**Usp15 – Ubiquitin carboxyl-terminal hydrolase 15 in Rattus norvegicus**

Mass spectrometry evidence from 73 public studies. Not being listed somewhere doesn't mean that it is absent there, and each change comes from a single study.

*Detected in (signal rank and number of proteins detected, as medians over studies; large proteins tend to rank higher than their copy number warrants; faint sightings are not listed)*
* primitive heart tube | rank 950 of 7100 (1 study)
* INS-1 832/13 cells | rank 660 of 3200 (1 study)
* heart primordium | rank 1000 of 7200 (1 study)
* RCS cells | rank 690 of 3400 (1 study)
* INS-1 cells | rank 970 of 5000 (1 study)
* medial prefrontal cortex | rank 1000 of 4500 (1 study)
* INS-1E cells | rank 1300 of 6300 (2 studies, 700 to 1900)
* cardiomyocytes | rank 1100 of 4000 (3 studies, 1100 to 2500)
* PC12 cells | rank 980 of 2900 (2 studies, 840 to 1100)
* cardiac fibroblasts | rank 1000 of 2800 (1 study)
* neurointermediate lobe of pituitary | rank 1800 of 7400 (2 studies, 1700 to 1800)
* left atrium | rank 1600 of 5600 (1 study)
* NR8383 cells | rank 1300 of 3700 (2 studies, 780 to 1800)
* right ventricle | rank 1500 of 5300 (1 study)
* right atrium | rank 1600 of 5700 (1 study)
* submandibular gland | rank 1500 of 4700 (1 study)
* left ventricle | rank 1600 of 5400 (1 study)
* cortical neurons | rank 1500 of 4700 (1 study)
* heart ventricle | rank 1000 of 2100 (1 study)
* NR8383 macrophages | rank 820 of 1300 (1 study)
* lateral septum | rank 1400 of 3800 (1 study)
* blood | rank 860 of 1400 (1 study)
* heart | rank 1500 of 4200 (8 studies, middle half 1200 to 2000)
* prostate | rank 1500 of 3900 (1 study)
* cerebellum molecular layer | rank 1800 of 5100 (1 study)
* heart left ventricle | rank 1400 of 3300 (4 studies, 740 to 1900)
* thymus | rank 1500 of 3800 (1 study)
* cultured neuronal cells | rank 2000 of 6300 (1 study)
* astrocytes | rank 1600 of 3700 (1 study)
* cerebellar white matter | rank 1900 of 4900 (1 study)
* skeletal muscle | rank 1400 of 2600 (2 studies, 1100 to 1700)
* spinal cord | rank 2200 of 6200 (3 studies, 2200 to 2300)
* hippocampus | rank 2100 of 5200 (6 studies, 1500 to 3000)
* liver | rank 1800 of 3500 (10 studies, middle half 1600 to 2100)
* R28 cells | rank 2000 of 4200 (1 study)
* frontal cortex | rank 2300 of 5800 (2 studies, 2000 to 2700)
* spleen | rank 1600 of 2600 (1 study)
* kidney | rank 2500 of 6200 (4 studies, 1800 to 2800)
* medial amygdala | rank 2200 of 4500 (1 study)
* brain | rank 1900 of 3200 (3 studies, 1000 to 3700)
* lung | rank 2500 of 5100 (3 studies, 1700 to 3300)
* nucleus accumbens | rank 2700 of 5900 (2 studies, 2600 to 2900)
* trigeminal ganglion | rank 2500 of 4800 (1 study)
* oligodendrocyte precursor cells | rank 2200 of 3400 (1 study)
* glomerulus | rank 3000 of 6200 (1 study)
* kidney tubules | rank 3200 of 5900 (1 study)
* cerebral cortex | rank 2600 of 3900 (1 study)
* testis | rank 3200 of 5600 (1 study)
* atrial cardiomyocytes | rank 3000 of 4400 (1 study)
* bone marrow mesenchymal stromal cells | rank 4000 of 7300 (1 study)

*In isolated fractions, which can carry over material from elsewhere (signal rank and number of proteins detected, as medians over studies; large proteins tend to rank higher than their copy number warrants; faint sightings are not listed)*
* INS-1E cells, cytoplasm | rank 1100 of 6800 (1 study)

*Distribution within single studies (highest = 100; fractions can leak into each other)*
* skeletal muscle 100, kidney 65, lung 63, testis 47
* fractions of INS-1E cells: cytoplasm 100, whole 42, nucleus 10, membranes 6

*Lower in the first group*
* angiotumoroid (tumor cells plus microvascular fragments) vs tumor cell spheroid [angiotumoroids of primary rat breast tumor cells co-cultured with adipose-derived microvascular fragments in low-attachment culture vs spheroids of primary rat breast tumor cells grown in low-attachment culture]: 1.5× (n=4)

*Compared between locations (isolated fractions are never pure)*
* defect callus with scaffold vs contralateral bone, diabetic rats, 21 days [femoral bone tissue of rats]: 1.8× lower (n=4)
* cytoplasm vs total lysate [Rattus norvegicus INS-1E cells]: 1.9× higher (n=3)
* membrane fraction vs total lysate [Rattus norvegicus INS-1E cells]: 8.7× lower (n=3)
* nucleus vs total lysate [Rattus norvegicus INS-1E cells]: 4.3× lower (n=3)
* skeletal muscle vs heart [Rattus norvegicus]: 2.3× higher (n=8, technical repeats)
* leg muscle vs kidney [Rattus norvegicus]: 1.6× higher (n=4)